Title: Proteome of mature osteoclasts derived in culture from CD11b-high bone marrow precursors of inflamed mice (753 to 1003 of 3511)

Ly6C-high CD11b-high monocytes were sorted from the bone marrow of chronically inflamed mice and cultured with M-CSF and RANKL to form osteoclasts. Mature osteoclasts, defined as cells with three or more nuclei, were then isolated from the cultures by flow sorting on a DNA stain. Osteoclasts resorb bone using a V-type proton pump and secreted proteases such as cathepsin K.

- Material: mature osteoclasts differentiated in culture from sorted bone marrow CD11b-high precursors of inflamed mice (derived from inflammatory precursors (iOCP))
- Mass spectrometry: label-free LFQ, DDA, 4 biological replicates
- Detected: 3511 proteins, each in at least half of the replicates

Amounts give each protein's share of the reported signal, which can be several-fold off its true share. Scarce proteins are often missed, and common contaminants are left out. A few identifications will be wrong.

symbol,protein id,protein name,amount (%),detected in
Me2,Q99KE1,"NAD-dependent malic enzyme, mitochondrial",0.017,4/4
Rpl36a,P83882,Large ribosomal subunit protein eL42,0.017,4/4
Atox1,O08997,Copper transport protein ATOX1,0.017,4/4
Ddt,O35215,D-dopachrome decarboxylase,0.017,4/4
Lamtor3,O88653,Ragulator complex protein LAMTOR3,0.017,4/4
Rbm14,Q8C2Q3,RNA-binding protein 14,0.017,4/4
Psma2,P49722,Proteasome subunit alpha type-2,0.017,4/4
Atp5mk,Q78IK2,"ATP synthase F(0) complex subunit k, mitochondrial",0.017,4/4
Vps35,Q9EQH3,Vacuolar protein sorting-associated protein 35,0.017,4/4
Mtch2,Q791V5,Mitochondrial carrier homolog 2,0.017,4/4
Rac1/Rac3,P63001,Ras-related C3 botulinum toxin substrate 1,0.017,4/4
Sec31a,Q3UPL0,Protein transport protein Sec31A,0.017,4/4
Clta,O08585,Clathrin light chain A,0.017,4/4
Swap70,Q6A028,Switch-associated protein 70,0.017,4/4
Akr1b10,G5E895,aldose reductase,0.017,4/4
Gsto1,O09131,Glutathione S-transferase omega-1,0.017,4/4
Farsb,Q9WUA2,Phenylalanine--tRNA ligase beta subunit,0.017,4/4
Tecr,Q9CY27,Very-long-chain enoyl-CoA reductase,0.017,4/4
Btf3,Q64152,Transcription factor BTF3,0.017,4/4
Dynll1,P63168,"Dynein light chain 1, cytoplasmic",0.017,4/4
Psmd4,O35226,26S proteasome non-ATPase regulatory subunit 4,0.017,4/4
Ddx39b,Q9Z1N5,Spliceosome RNA helicase Ddx39b,0.017,4/4
Atad3a,Q925I1,ATPase family AAA domain-containing protein 3A,0.017,4/4
Ddx17,Q501J6,Probable ATP-dependent RNA helicase DDX17,0.017,4/4
Gatd3,Q9D172,"Glutamine amidotransferase-like class 1 domain-containing protein 3, mitochondrial",0.017,4/4
Slc25a12,Q8BH59,"Electrogenic aspartate/glutamate antiporter SLC25A12, mitochondrial",0.016,4/4
Cbx3,P23198,Chromobox protein homolog 3,0.016,4/4
Nomo1,Q6GQT9,BOS complex subunit NOMO1,0.016,4/4
Cmpk1,Q9DBP5,UMP-CMP kinase,0.016,4/4
Sh3bgrl,Q9JJU8,Adapter Sh3bgrl,0.016,4/4
Eif2a,Q8BJW6,Eukaryotic translation initiation factor 2A,0.016,4/4
Lamp1,P11438,Lysosome-associated membrane glycoprotein 1,0.016,4/4
Pepd,Q11136,Xaa-Pro dipeptidase,0.016,4/4
Sec23b,Q9D662,Protein transport protein Sec23B,0.016,4/4
Lrch4,Q921G6,Leucine-rich repeat and calponin homology domain-containing protein 4,0.016,4/4
Timm50,Q9D880,Mitochondrial import inner membrane translocase subunit TIM50,0.016,4/4
Hcfc1,Q61191,Host cell factor 1,0.016,4/4
Pitpna,P53810,Phosphatidylinositol transfer protein alpha isoform,0.016,4/4
Arhgef2,Q60875,Rho guanine nucleotide exchange factor 2,0.016,4/4
Sec22b,O08547,Vesicle-trafficking protein SEC22b,0.016,4/4
Rab8a,P55258,Ras-related protein Rab-8A,0.016,4/4
Rps29,P62274,Small ribosomal subunit protein uS14,0.016,4/4
Nop2,Q922K7,28S rRNA (cytosine-C(5))-methyltransferase,0.016,4/4
Srp68,Q8BMA6,Signal recognition particle subunit SRP68,0.016,4/4
Clptm1,Q8VBZ3,Putative lipid scramblase CLPTM1,0.016,4/4
Dync1li1,Q8R1Q8,Cytoplasmic dynein 1 light intermediate chain 1,0.016,4/4
Plp2,Q9R1Q7,Proteolipid protein 2,0.016,2/4
Snu13,Q9D0T1,NHP2-like protein 1,0.016,4/4
Psmd13,Q9WVJ2,26S proteasome non-ATPase regulatory subunit 13,0.016,4/4
Aldh1b1,Q9CZS1,"Aldehyde dehydrogenase X, mitochondrial",0.016,4/4
Cisd1,Q91WS0,CDGSH iron-sulfur domain-containing protein 1,0.016,4/4
Mavs,Q8VCF0,Mitochondrial antiviral-signaling protein,0.016,4/4
Tpp2,Q64514,Tripeptidyl-peptidase 2,0.016,4/4
Rcc1,Q8VE37,Regulator of chromosome condensation,0.016,4/4
H1-3,P43277,Histone H1.3,0.016,4/4
Ndufa5,Q9CPP6,NADH dehydrogenase [ubiquinone] 1 alpha subcomplex subunit 5,0.016,4/4
Specc1,Q5SXY1,Cytospin-B,0.016,4/4
Rpl36,P47964,Large ribosomal subunit protein eL36,0.016,4/4
Ptpn1,P35821,Tyrosine-protein phosphatase non-receptor type 1,0.016,4/4
Set,Q9EQU5,Protein SET,0.016,4/4
Atl3,Q91YH5,Atlastin-3,0.016,4/4
Gfpt1,P47856,Glutamine--fructose-6-phosphate aminotransferase [isomerizing] 1,0.016,4/4
Qdpr,Q8BVI4,Dihydropteridine reductase,0.016,4/4
Plekho2,Q8K124,Pleckstrin homology domain-containing family O member 2,0.015,4/4
Snx2,Q9CWK8,Sorting nexin-2,0.015,4/4
Blvrb,Q923D2,Flavin reductase (NADPH),0.015,4/4
Vapb,Q9QY76,Vesicle-associated membrane protein-associated protein B,0.015,4/4
Sdf2l1,Q9ESP1,Stromal cell-derived factor 2-like protein 1,0.015,4/4
Atp1b3,P97370,Sodium/potassium-transporting ATPase subunit beta-3,0.015,4/4
Degs1,O09005,Sphingolipid delta(4)-desaturase DES1,0.015,4/4
Agps,Q8C0I1,"Alkyldihydroxyacetonephosphate synthase, peroxisomal",0.015,4/4
Lamtor1,Q9CQ22,Ragulator complex protein LAMTOR1,0.015,4/4
Hadh,Q61425,"Hydroxyacyl-coenzyme A dehydrogenase, mitochondrial",0.015,4/4
Psma3,O70435,Proteasome subunit alpha type-3,0.015,4/4
Fkbp1a,P26883,Peptidyl-prolyl cis-trans isomerase FKBP1A,0.015,4/4
Eef1b,O70251,Elongation factor 1-beta,0.015,4/4
Sdhc,Q9CZB0,"Succinate dehydrogenase cytochrome b560 subunit, mitochondrial",0.015,4/4
Cdv3,Q4VAA2,Protein CDV3,0.015,4/4
Fhl3,Q9R059,Four and a half LIM domains protein 3,0.015,4/4
Crot,Q9DC50,Peroxisomal carnitine O-octanoyltransferase,0.015,4/4
Cox7a2,P48771,"Cytochrome c oxidase subunit 7A2, mitochondrial",0.015,4/4
Akr1c18,Q8K023,Aldo-keto reductase family 1 member C18,0.015,4/4
Rpl37a,P61514,Large ribosomal subunit protein eL43,0.015,4/4
H1-0,P10922,Histone H1.0,0.015,4/4
Mpc2,Q9D023,Mitochondrial pyruvate carrier 2,0.015,4/4
Eml2,Q7TNG5,Echinoderm microtubule-associated protein-like 2,0.015,4/4
Mta2,Q9R190,Metastasis-associated protein MTA2,0.015,4/4
Tmsb4x,P20065,Thymosin beta-4,0.015,4/4
Ssrp1,Q08943,FACT complex subunit SSRP1,0.015,4/4
H2-K1,P01901,"H-2 class I histocompatibility antigen, K-B alpha chain",0.015,4/4
Mmut,P16332,"Methylmalonyl-CoA mutase, mitochondrial",0.015,4/4
Timm13,P62075,Mitochondrial import inner membrane translocase subunit Tim13,0.015,4/4
S100a6,P14069,Protein S100-A6,0.015,4/4
Mtpn,P62774,Myotrophin,0.015,4/4
Cpt2,P52825,"Carnitine O-palmitoyltransferase 2, mitochondrial",0.015,4/4
Htra2,Q9JIY5,"Serine protease HTRA2, mitochondrial",0.015,4/4
Ndufa12,Q7TMF3,NADH dehydrogenase [ubiquinone] 1 alpha subcomplex subunit 12,0.015,4/4
Ppp1cc,P63087,Serine/threonine-protein phosphatase PP1-gamma catalytic subunit,0.015,4/4
Cox17,P56394,Cytochrome c oxidase copper chaperone,0.015,4/4
Rps26,P62855,Small ribosomal subunit protein eS26,0.015,4/4
Ndufc2,Q9CQ54,NADH dehydrogenase [ubiquinone] 1 subunit C2,0.015,4/4
Stx7,O70439,Syntaxin-7,0.015,4/4
Eci1,P42125,"Enoyl-CoA delta isomerase 1, mitochondrial",0.015,4/4
Csde1,Q91W50,Cold shock domain-containing protein E1,0.015,4/4
Lactb,Q9EP89,"Serine beta-lactamase-like protein LACTB, mitochondrial",0.015,4/4
Casp8,O89110,Caspase-8,0.015,4/4
Sars1,P26638,"Serine--tRNA ligase, cytoplasmic",0.015,4/4
Alyref/Alyref2,O08583,THO complex subunit 4,0.014,4/4
Pmpca,Q9DC61,Mitochondrial-processing peptidase subunit alpha,0.014,4/4
Atp2b1,G5E829,Plasma membrane calcium-transporting ATPase 1,0.014,4/4
Banf1,O54962,Barrier-to-autointegration factor,0.014,4/4
Ube2n,P61089,Ubiquitin-conjugating enzyme E2 N,0.014,4/4
Atp6v1f,Q9D1K2,V-type proton ATPase subunit F,0.014,4/4
Dnajc13,D4AFX7,DnaJ heat shock protein family (Hsp40) member C13,0.014,4/4
Nat10,Q8K224,RNA cytidine acetyltransferase,0.014,4/4
Upf1,Q9EPU0,Regulator of nonsense transcripts 1,0.014,4/4
Cad,B2RQC6,Multifunctional protein CAD,0.014,4/4
Naca,P70670,"Nascent polypeptide-associated complex subunit alpha, muscle-specific form",0.014,4/4
Ptges3,Q9R0Q7,Prostaglandin E synthase 3,0.014,4/4
Mthfd2,P18155,"Bifunctional methylenetetrahydrofolate dehydrogenase/cyclohydrolase, mitochondrial",0.014,4/4
Psmd7,P26516,26S proteasome non-ATPase regulatory subunit 7,0.014,4/4
Nudc,O35685,Nuclear migration protein nudC,0.014,4/4
Prmt1,Q9JIF0,Protein arginine N-methyltransferase 1,0.014,4/4
Hdgf,P51859,Hepatoma-derived growth factor,0.014,4/4
Pxn,Q8VI36,Paxillin,0.014,4/4
Fkbp3,Q62446,Peptidyl-prolyl cis-trans isomerase FKBP3,0.014,4/4
Hnrnpul1,Q8VDM6,Heterogeneous nuclear ribonucleoprotein U-like protein 1,0.014,4/4
Gcn1,E9PVA8,Stalled ribosome sensor GCN1,0.014,4/4
Eif4e,P63073,Eukaryotic translation initiation factor 4E,0.014,4/4
Lpcat1,Q3TFD2,Lysophosphatidylcholine acyltransferase 1,0.014,4/4
Pcna,P17918,Proliferating cell nuclear antigen,0.014,4/4
Pdhx,Q8BKZ9,"Pyruvate dehydrogenase protein X component, mitochondrial",0.014,4/4
Tars1,Q9D0R2,"Threonine--tRNA ligase 1, cytoplasmic",0.014,4/4
Ap3b1,Q9Z1T1,AP-3 complex subunit beta-1,0.014,4/4
Myl1,P05977,"Myosin light chain 1/3, skeletal muscle isoform",0.014,4/4
Ruvbl2,Q9WTM5,RuvB-like 2,0.014,4/4
Suclg2,Q9Z2I8,"Succinate--CoA ligase [GDP-forming] subunit beta, mitochondrial",0.014,4/4
Ndufa7,Q9Z1P6,NADH dehydrogenase [ubiquinone] 1 alpha subcomplex subunit 7,0.014,4/4
Vamp3,P63024,Vesicle-associated membrane protein 3,0.014,4/4
Samm50,Q8BGH2,Sorting and assembly machinery component 50 homolog,0.014,4/4
Mif,P34884,Macrophage migration inhibitory factor,0.014,4/4
Emc1,Q8C7X2,ER membrane protein complex subunit 1,0.014,4/4
Puf60,Q3UEB3,Poly(U)-binding-splicing factor PUF60,0.014,4/4
Srprb,P47758,Signal recognition particle receptor subunit beta,0.014,4/4
Acot7,Q91V12,Cytosolic acyl coenzyme A thioester hydrolase,0.014,4/4
Ndufb5,Q9CQH3,"NADH dehydrogenase [ubiquinone] 1 beta subcomplex subunit 5, mitochondrial",0.014,4/4
Dpp3,Q99KK7,Dipeptidyl peptidase 3,0.013,4/4
Ugt1a7,Q6ZQM8,UDP-glucuronosyltransferase 1A7,0.013,4/4
Pgam5,Q8BX10,"Serine/threonine-protein phosphatase PGAM5, mitochondrial",0.013,4/4
Khdrbs1,Q60749,"KH domain-containing, RNA-binding, signal transduction-associated protein 1",0.013,4/4
Prpf40a,Q9R1C7,Pre-mRNA-processing factor 40 homolog A,0.013,4/4
Fubp1,Q91WJ8,Far upstream element-binding protein 1,0.013,4/4
Nptn,P97300,Neuroplastin,0.013,4/4
Git1,Q68FF6,ARF GTPase-activating protein GIT1,0.013,4/4
Cand1,Q6ZQ38,Cullin-associated NEDD8-dissociated protein 1,0.013,4/4
Ndufa6,Q9CQZ5,NADH dehydrogenase [ubiquinone] 1 alpha subcomplex subunit 6,0.013,4/4
Csnk2a1,Q60737,Casein kinase II subunit alpha,0.013,4/4
Gsdmd,Q9D8T2,Gasdermin-D,0.013,4/4
Ybx3,Q9JKB3,Y-box-binding protein 3,0.013,4/4
Ndufs6,P52503,"NADH dehydrogenase [ubiquinone] iron-sulfur protein 6, mitochondrial",0.013,4/4
Rala,P63321,Ras-related protein Ral-A,0.013,4/4
Strap,Q9Z1Z2,Serine-threonine kinase receptor-associated protein,0.013,4/4
Man2b1,O09159,Lysosomal alpha-mannosidase,0.013,4/4
Dbnl,Q62418,Drebrin-like protein,0.013,4/4
Glod4,Q9CPV4,Glyoxalase domain-containing protein 4,0.013,4/4
Rpl9,P51410,Large ribosomal subunit protein uL6,0.013,4/4
Wdfy1,E9Q4P1,WD repeat and FYVE domain-containing protein 1,0.013,4/4
Ppa1,Q9D819,Inorganic pyrophosphatase,0.013,4/4
Ap3d1,O54774,AP-3 complex subunit delta-1,0.013,4/4
Ruvbl1,P60122,RuvB-like 1,0.013,4/4
Tm9sf3,Q9ET30,Transmembrane 9 superfamily member 3,0.013,4/4
Psmb6,Q60692,Proteasome subunit beta type-6,0.013,4/4
Pfkp,Q9WUA3,"ATP-dependent 6-phosphofructokinase, platelet type",0.013,4/4
Manba,Q8K2I4,Beta-mannosidase,0.013,4/4
Txndc5,Q91W90,Thioredoxin domain-containing protein 5,0.013,4/4
Hars1,Q61035,"Histidine--tRNA ligase, cytoplasmic",0.013,4/4
Abce1,P61222,ATP-binding cassette sub-family E member 1,0.013,4/4
Adsl,P54822,Adenylosuccinate lyase,0.013,4/4
Txnrd1,Q9JMH6,"Thioredoxin reductase 1, cytoplasmic",0.013,4/4
Lrrc47,Q505F5,Leucine-rich repeat-containing protein 47,0.013,4/4
Slc3a2,P10852,Amino acid transporter heavy chain SLC3A2,0.013,4/4
Vav1,P27870,Proto-oncogene vav,0.013,4/4
Acin1,Q9JIX8,Apoptotic chromatin condensation inducer in the nucleus,0.013,4/4
Inf2,Q0GNC1,Inverted formin-2,0.013,4/4
Eif2s2,Q99L45,Eukaryotic translation initiation factor 2 subunit 2,0.013,4/4
Sfxn3,Q91V61,Sideroflexin-3,0.013,4/4
Samhd1,Q60710,Deoxynucleoside triphosphate triphosphohydrolase SAMHD1,0.013,4/4
H2-L,P01897,"H-2 class I histocompatibility antigen, L-D alpha chain",0.012,4/4
Tm9sf2,P58021,Transmembrane 9 superfamily member 2,0.012,4/4
Tor1aip1,Q921T2,Torsin-1A-interacting protein 1,0.012,4/4
Ccr1,P51675,C-C chemokine receptor type 1,0.012,4/4
Mecr,Q9DCS3,"Enoyl-[acyl-carrier-protein] reductase, mitochondrial",0.012,4/4
Cdc5l,Q6A068,Cell division cycle 5-like protein,0.012,4/4
U2af1/U2af1l4,Q9D883,Splicing factor U2AF 35 kDa subunit,0.012,4/4
Wars1,P32921,"Tryptophan--tRNA ligase, cytoplasmic",0.012,4/4
Rad23b,P54728,UV excision repair protein RAD23 homolog B,0.012,4/4
Alox5ap,P30355,Arachidonate 5-lipoxygenase-activating protein,0.012,4/4
Eif5b,Q05D44,Eukaryotic translation initiation factor 5B,0.012,4/4
Gmps,Q3THK7,GMP synthase [glutamine-hydrolyzing],0.012,4/4
Impdh2,P24547,Inosine-5'-monophosphate dehydrogenase 2,0.012,4/4
Ap2a2,P17427,AP-2 complex subunit alpha-2,0.012,4/4
Adss2,P46664,Adenylosuccinate synthetase isozyme 2,0.012,4/4
Chmp4b,Q9D8B3,Charged multivesicular body protein 4b,0.012,4/4
Sf1,Q64213,Splicing factor 1,0.012,4/4
Mov10,P23249,Putative helicase MOV-10,0.012,4/4
Snrpd1,P62315,Small nuclear ribonucleoprotein Sm D1,0.012,4/4
Sh3glb1,Q9JK48,Endophilin-B1,0.012,4/4
Pgm2,Q7TSV4,Phosphopentomutase,0.012,4/4
Copz1,P61924,Coatomer subunit zeta-1,0.012,4/4
Pafah1b1,P63005,Platelet-activating factor acetylhydrolase IB subunit beta,0.012,4/4
Slk,O54988,STE20-like serine/threonine-protein kinase,0.012,4/4
Elmo1,Q8BPU7,Engulfment and cell motility protein 1,0.012,4/4
Abhd12,Q99LR1,Lysophosphatidylserine lipase ABHD12,0.012,4/4
Impa1,O55023,Inositol monophosphatase 1,0.012,4/4
Mtco1,P00397,Cytochrome c oxidase subunit 1,0.012,4/4
Lcp2,Q60787,Lymphocyte cytosolic protein 2,0.012,4/4
Paics,Q9DCL9,Bifunctional phosphoribosylaminoimidazole carboxylase/phosphoribosylaminoimidazole succinocarboxamide synthetase,0.012,4/4
Tuba1c,P68373,Tubulin alpha-1C chain,0.012,4/4
Dglucy,Q8BH86,"D-glutamate cyclase, mitochondrial",0.012,4/4
Ralb,Q9JIW9,Ras-related protein Ral-B,0.012,4/4
Rab18,P35293,Ras-related protein Rab-18,0.012,4/4
Ptms,Q9D0J8,Parathymosin,0.012,4/4
Snrnp40,Q6PE01,U5 small nuclear ribonucleoprotein 40 kDa protein,0.012,4/4
Aco1,P28271,Cytoplasmic aconitate hydratase,0.012,4/4
Smarca5,Q91ZW3,SWI/SNF-related matrix-associated actin-dependent regulator of chromatin subfamily A member 5,0.012,4/4
Psmb8,P28063,Proteasome subunit beta type-8,0.012,4/4
Soat1,Q61263,Sterol O-acyltransferase 1,0.012,4/4
Cope,O89079,Coatomer subunit epsilon,0.012,4/4
Ndufb6,Q3UIU2,NADH dehydrogenase [ubiquinone] 1 beta subcomplex subunit 6,0.012,4/4
Myo5a,Q99104,Unconventional myosin-Va,0.012,4/4
Ap2m1,P84091,AP-2 complex subunit mu,0.011,4/4
Pcbp2,Q61990,Poly(rC)-binding protein 2,0.011,4/4
Rbm25,B2RY56,RNA-binding protein 25,0.011,4/4
Ccdc47,Q9D024,PAT complex subunit CCDC47,0.011,4/4
Snrpb/Snrpn,P27048,Small nuclear ribonucleoprotein-associated protein B,0.011,4/4
Ndufb11,O09111,"NADH dehydrogenase [ubiquinone] 1 beta subcomplex subunit 11, mitochondrial",0.011,4/4
H6pd,Q8CFX1,GDH/6PGL endoplasmic bifunctional protein,0.011,4/4
Gaa,P70699,Lysosomal alpha-glucosidase,0.011,4/4
Map4,P27546,Microtubule-associated protein 4,0.011,4/4
Tgm2,P21981,Protein-glutamine gamma-glutamyltransferase 2,0.011,4/4
Ndufb7,Q9CR61,NADH dehydrogenase [ubiquinone] 1 beta subcomplex subunit 7,0.011,4/4
Tmod3,Q9JHJ0,Tropomodulin-3,0.011,4/4
Dnaja3,Q99M87,"DnaJ homolog subfamily A member 3, mitochondrial",0.011,4/4
Srsf2,Q62093,Serine/arginine-rich splicing factor 2,0.011,4/4
Trpv2,Q9WTR1,Transient receptor potential cation channel subfamily V member 2,0.011,4/4
Ncln,Q8VCM8,BOS complex subunit NCLN,0.011,4/4
Dock5,B2RY04,Dedicator of cytokinesis protein 5,0.011,4/4
Abi1,Q8CBW3,Abl interactor 1,0.011,4/4
Hm13,Q9D8V0,Signal peptide peptidase,0.011,4/4
Ipo7,Q9EPL8,Importin-7,0.011,4/4
U2surp,Q6NV83,U2 snRNP-associated SURP motif-containing protein,0.011,4/4